Rattus norvegicus Ears2 (Nondiscriminating glutamyl-tRNA synthetase EARS2, mitochondrial)

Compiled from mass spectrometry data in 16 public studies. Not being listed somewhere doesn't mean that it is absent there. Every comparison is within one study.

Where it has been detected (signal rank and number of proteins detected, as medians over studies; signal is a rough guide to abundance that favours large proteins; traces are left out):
PC12 cells — #1600 of 3900 (1 study)
frontal cortex — #2800 of 6700 (1 study)
cultured neuronal cells — #3000 of 6300 (1 study)
liver — #2700 of 4100 (3 studies, 2100 to 3400)
heart — #3400 of 6500 (2 studies, 3200 to 3600)
spinal cord — #3700 of 7100 (1 study)
INS-1 cells — #3100 of 5000 (1 study)
kidney tubules — #3400 of 5900 (1 study)
INS-1E cells — #4600 of 10000 (1 study)
atrial cardiomyocytes — #3100 of 4400 (1 study)
glomerulus — #4000 of 6200 (1 study)
heart primordium — #4700 of 7200 (1 study)
neurointermediate lobe of pituitary — #5200 of 7800 (1 study)

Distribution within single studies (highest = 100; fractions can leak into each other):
fractions of INS-1E cells: cytoplasm 100, whole 56, nucleus 16, membranes 8

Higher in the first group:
thapsigargin 200 nM (24 h) vs untreated — rat INS-1E insulinoma cells — 2x (n=2)
7-day myotubes vs undifferentiated myoblasts — membrane-enriched fraction of rat L6 myoblast cell line differentiated into myotubes — 1.5x (n=3)

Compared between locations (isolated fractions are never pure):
membrane fraction vs total lysate — Rattus norvegicus INS-1E cells — 7.7x lower (n=3)
nucleus vs total lysate — Rattus norvegicus INS-1E cells — 3.6x lower (n=3)